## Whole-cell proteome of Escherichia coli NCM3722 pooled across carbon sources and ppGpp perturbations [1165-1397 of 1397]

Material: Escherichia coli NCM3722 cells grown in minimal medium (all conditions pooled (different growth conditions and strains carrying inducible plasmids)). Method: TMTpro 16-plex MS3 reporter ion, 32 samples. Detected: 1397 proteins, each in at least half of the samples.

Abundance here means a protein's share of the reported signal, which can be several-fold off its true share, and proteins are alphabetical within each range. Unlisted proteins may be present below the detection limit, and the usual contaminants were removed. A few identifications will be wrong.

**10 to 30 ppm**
actP (Cation/acetate symporter ActP); add (Adenosine deaminase); aroE (Shikimate dehydrogenase (NADP(+))); aroL (Shikimate kinase 2); chbB (PTS system N,N'-diacetylchitobiose-specific EIIB component); cueO (Multicopper oxidase CueO); dppF (Dipeptide transport ATP-binding protein DppF); dsbG (Thiol:disulfide interchange protein DsbG); dtd (D-aminoacyl-tRNA deacylase); eptC (Phosphoethanolamine transferase EptC); fldB (Flavodoxin 2); flgL (Flagellar hook-associated protein 3); frmB (S-formylglutathione hydrolase FrmB); frsA (Esterase FrsA); ftsA (Cell division protein FtsA).
ftsI (Peptidoglycan D,D-transpeptidase FtsI); galT (Galactose-1-phosphate uridylyltransferase); glgC (Glucose-1-phosphate adenylyltransferase); glgX (Glycogen debranching enzyme); glnD (Bifunctional uridylyltransferase/uridylyl-removing enzyme); gpsA (Glycerol-3-phosphate dehydrogenase [NAD(P)+]); gsk (Guanosine-inosine kinase); hemG (Protoporphyrinogen IX dehydrogenase [quinone]); iclR (Transcriptional repressor IclR); iraP (Anti-adapter protein IraP); ligA (DNA ligase); lpoB (Penicillin-binding protein activator LpoB); lysU (Lysine--tRNA ligase, heat inducible); mmuM (Homocysteine S-methyltransferase); nanA (N-acetylneuraminate lyase).
nlpI (Lipoprotein NlpI); prfC (Peptide chain release factor RF3); pxpA (5-oxoprolinase subunit A); ribF (Bifunctional riboflavin kinase/FMN adenylyltransferase); rlmJ (Ribosomal RNA large subunit methyltransferase J); rsgA (Small ribosomal subunit biogenesis GTPase RsgA); rsmG (Ribosomal RNA small subunit methyltransferase G); rsmH (Ribosomal RNA small subunit methyltransferase H); rsxG (Ion-translocating oxidoreductase complex subunit G); selB (Selenocysteine-specific elongation factor); srlA (PTS system glucitol/sorbitol-specific EIIC component); srlB (PTS system glucitol/sorbitol-specific EIIA component); sspB (Stringent starvation protein B); tamA (Translocation and assembly module subunit TamA); tcyL (L-cystine transport system permease protein TcyL).
trhP (tRNA hydroxylation protein P); truB (tRNA pseudouridine synthase B); ubiI (2-octaprenylphenol hydroxylase); uhpA (Transcriptional regulatory protein UhpA); waaF (Lipopolysaccharide heptosyltransferase 2); waaQ (Lipopolysaccharide heptosyltransferase 3); ybaY (Uncharacterized lipoprotein YbaY); ycfH (Uncharacterized metal-dependent hydrolase YcfH); yciE (Protein YciE); yciW (Uncharacterized protein YciW); ydiE (Uncharacterized protein YdiE); yegD (Uncharacterized chaperone protein YegD); yfdH (Prophage bactoprenol glucosyl transferase homolog); yffB (Protein YffB); yhdE (dTTP/UTP pyrophosphatase).
yidB (Uncharacterized protein YidB); yjbR (Uncharacterized protein YjbR); ynjB (Protein YnjB); yqcA (Flavodoxin YqcA); ytfB (Cell division protein YtfB); zapE (Cell division protein ZapE).

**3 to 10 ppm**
allE ((S)-ureidoglycine aminohydrolase); alr (Alanine racemase, biosynthetic); apaH (Bis(5'-nucleosyl)-tetraphosphatase [symmetrical]); betB (Betaine aldehyde dehydrogenase); bioA (Adenosylmethionine-8-amino-7-oxononanoate aminotransferase); cca (Multifunctional CCA protein); cheB (Protein-glutamate methylesterase/protein-glutamine glutaminase); coaBC (Coenzyme A biosynthesis bifunctional protein CoaBC); copA (Copper-exporting P-type ATPase); creA (Protein CreA); csdA (Cysteine desulfurase CsdA); curA (NADPH-dependent curcumin reductase); cutC (PF03932 family protein CutC); cyaY (Iron-sulfur cluster assembly protein CyaY); cysE (Serine acetyltransferase); dinI (DNA damage-inducible protein I); dxs (1-deoxy-D-xylulose-5-phosphate synthase); ebgR (HTH-type transcriptional regulator EbgR); erfK (Probable L,D-transpeptidase ErfK/SrfK).
fadI (3-ketoacyl-CoA thiolase FadI); fadR (Fatty acid metabolism regulator protein); fecR (Ferric citrate uptake sigma factor regulator FecR); flgE (Flagellar hook protein FlgE); flgI (Flagellar P-ring protein); fliM (Flagellar motor switch protein FliM); fliS (Flagellar secretion chaperone FliS); flk (Flagellar regulator flk); ftsK (DNA translocase FtsK); ftsL (Cell division protein FtsL); ftsX (Cell division protein FtsX); fucU (L-fucose mutarotase); glpT (Glycerol-3-phosphate transporter); glpX (Fructose-1,6-bisphosphatase 1 class 2); gmhB (D-glycero-beta-D-manno-heptose-1,7-bisphosphate 7-phosphatase); gntR (HTH-type transcriptional regulator GntR); gpr (L-glyceraldehyde 3-phosphate reductase); gudD (Glucarate dehydratase); hcxA (Hydroxycarboxylate dehydrogenase A).
iadA (Isoaspartyl dipeptidase); ispE (4-diphosphocytidyl-2-C-methyl-D-erythritol kinase); lasT (Uncharacterized tRNA/rRNA methyltransferase LasT); lipB (Octanoyltransferase); lnt (Apolipoprotein N-acyltransferase); lolE (Lipoprotein-releasing system transmembrane protein LolE); lpxB (Lipid-A-disaccharide synthase); lrhA (Probable HTH-type transcriptional regulator LrhA); macA (Macrolide export protein MacA); malP (Maltodextrin phosphorylase); mepS (Murein DD-endopeptidase MepS/Murein LD-carboxypeptidase); mglA (Galactose/methyl galactoside import ATP-binding protein MglA); mlc (DNA-binding transcriptional repressor Mlc); mltC (Membrane-bound lytic murein transglycosylase C); modE (DNA-binding transcriptional dual regulator ModE); mpaA (Murein peptide amidase A); mqo (Malate:quinone oxidoreductase); mrdA (Peptidoglycan D,D-transpeptidase MrdA); mscM (Miniconductance mechanosensitive channel MscM).
mtfA (Mlc titration factor A); nagE (PTS system N-acetylglucosamine-specific EIICBA component); nanE (Putative N-acetylmannosamine-6-phosphate 2-epimerase); nanM (N-acetylneuraminate epimerase); narP (Nitrate/nitrite response regulator protein NarP); nlpE (Lipoprotein NlpE); nrdI (Protein NrdI); nudJ (Phosphatase NudJ); nuoA (NADH-quinone oxidoreductase subunit A); otsB (Trehalose-6-phosphate phosphatase); parE (DNA topoisomerase 4 subunit B); pdxA (4-hydroxythreonine-4-phosphate dehydrogenase); ppsR (Phosphoenolpyruvate synthase regulatory protein); pptA (Tautomerase PptA); pqiC (Intermembrane transport lipoprotein PqiC); prkB (Probable phosphoribulokinase); queA (S-adenosylmethionine:tRNA ribosyltransferase-isomerase); queE (7-carboxy-7-deazaguanine synthase); rapA (RNA polymerase-associated protein RapA).
rapZ (RNase adapter protein RapZ); rarA (Replication-associated recombination protein A); rbn (Ribonuclease BN); rfaH (Transcription antitermination protein RfaH); rffG (dTDP-glucose 4,6-dehydratase 2); rhlE (ATP-dependent RNA helicase RhlE); rimP (Ribosome maturation factor RimP); rlmF (Ribosomal RNA large subunit methyltransferase F); rlmG (Ribosomal RNA large subunit methyltransferase G); rsd (Regulator of sigma D); rspA (Starvation-sensing protein RspA); sbcB (Exodeoxyribonuclease I); sbcC (Nuclease SbcCD subunit C); selA (L-seryl-tRNA(Sec) selenium transferase); slp (Outer membrane protein Slp); spoT (Bifunctional (p)ppGpp synthase/hydrolase SpoT); sppA (Protease 4); surE (5'/3'-nucleotidase SurE); tdh (L-threonine 3-dehydrogenase).
tesA (Thioesterase 1/protease 1/lysophospholipase L1); thiQ (Thiamine import ATP-binding protein ThiQ); treA (Periplasmic trehalase); trmH (tRNA (guanosine(18)-2'-O)-methyltransferase); trmL (tRNA (cytidine(34)-2'-O)-methyltransferase); ubiC (Chorismate pyruvate-lyase); ung (Uracil-DNA glycosylase); uvrD (DNA helicase II); uxaA (Altronate dehydratase); uxaB (Altronate oxidoreductase); waaA (3-deoxy-D-manno-octulosonic acid transferase); yaiI (UPF0178 protein YaiI); ybhG (UPF0194 membrane protein YbhG); ycaR (UPF0434 protein YcaR); yceD (Large ribosomal RNA subunit accumulation protein YceD); ydeN (Uncharacterized sulfatase YdeN); yeaY (Uncharacterized lipoprotein YeaY); yebE (Inner membrane protein YebE); yecA (Uncharacterized protein YecA).
yejA (Uncharacterized protein YejA); yfiC (tRNA1(Val) (adenine(37)-N6)-methyltransferase); ygaM (Uncharacterized protein YgaM); ygeA (Broad specificity amino-acid racemase YgeA); yghA (Uncharacterized oxidoreductase YghA); yhaJ (Probable HTH-type transcriptional regulator YhaJ); yhjE (Inner membrane metabolite transport protein YhjE); yiiM (Protein YiiM); yiiQ (Uncharacterized protein YiiQ); yiiS (UPF0381 protein YiiS); yjfP (Esterase YjfP); yjgR (Uncharacterized protein YjgR); ymdB (O-acetyl-ADP-ribose deacetylase); ymgD (Uncharacterized protein YmgD); ypeA (Acetyltransferase YpeA); yqgF (Putative pre-16S rRNA nuclease); ysgA (Putative carboxymethylenebutenolidase); zipA (Cell division protein ZipA).

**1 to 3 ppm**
agaR (Putative aga operon transcriptional repressor); agp (Glucose-1-phosphatase); alaC (Glutamate-pyruvate aminotransferase AlaC); aldB (Aldehyde dehydrogenase B); ansA (L-asparaginase 1); birA (Bifunctional ligase/repressor BirA); cstA (Peptide transporter CstA); dnaT (Replication restart protein DnaT); envZ (Sensor histidine kinase EnvZ); fabY (Probable acyltransferase FabY); fliN (Flagellar motor switch protein FliN); hemA (Glutamyl-tRNA reductase); hemD (Uroporphyrinogen-III synthase); lplA (Lipoate-protein ligase A); mntR (Transcriptional regulator MntR); mreC (Cell shape-determining protein MreC); racR (DNA-binding transcriptional repressor RacR); rcsD (Phosphotransferase RcsD); rlmM (Ribosomal RNA large subunit methyltransferase M); rseA (Anti-sigma-E factor RseA); rseP (Regulator of sigma-E protease RseP).
selO (Protein nucleotidyltransferase SelO); yafC (Uncharacterized HTH-type transcriptional regulator YafC); ycbZ (Putative Lon protease homolog); ycjX (Ras-like GTPase YcjX); yfbR (5'-deoxynucleotidase YfbR); yghJ (Putative lipoprotein AcfD homolog); yicH (AsmA family protein YicH); yniA (Probable ketoamine kinase YniA); ypfJ (Uncharacterized protein YpfJ).

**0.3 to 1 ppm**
dsdA (D-serine dehydratase); flgD (Basal-body rod modification protein FlgD); rimL (Ribosomal-protein-serine acetyltransferase); yjbD (Uncharacterized protein YjbD).

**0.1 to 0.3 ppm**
flgN (Flagella synthesis protein FlgN).